## Human iPSC-derived cortical neurons exposed to dementia with Lewy bodies-derived alpha-synuclein fibrils

Human cortical neurons, differentiated from iPSCs pooled from healthy donors, received either PBS or alpha-synuclein fibrils for 24 h. The fibrils were amplified by protein misfolding cyclic amplification (PMCA), seeded with brain material from patients with dementia with Lewy bodies, so that they propagate that disease's fibril structure. Protein abundance was measured in the trypsin-only control arm of a limited-proteolysis (LiP-MS) experiment.

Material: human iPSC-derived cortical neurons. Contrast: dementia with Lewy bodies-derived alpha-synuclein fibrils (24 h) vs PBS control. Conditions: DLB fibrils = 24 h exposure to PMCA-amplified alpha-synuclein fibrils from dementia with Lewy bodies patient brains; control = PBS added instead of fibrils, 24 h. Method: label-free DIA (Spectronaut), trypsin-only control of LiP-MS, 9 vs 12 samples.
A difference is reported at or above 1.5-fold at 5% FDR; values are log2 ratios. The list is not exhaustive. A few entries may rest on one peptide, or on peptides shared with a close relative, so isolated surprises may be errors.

Of 6327 proteins tested, 1 was higher and none lower in “DLB fibrils” than in “control”.

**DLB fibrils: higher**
* SNCA [P37840]	+3.6, 9/9 agree

Alpha-synuclein increases strongly, which points to the supplied fibrils remaining in or on the cells rather than to induced expression.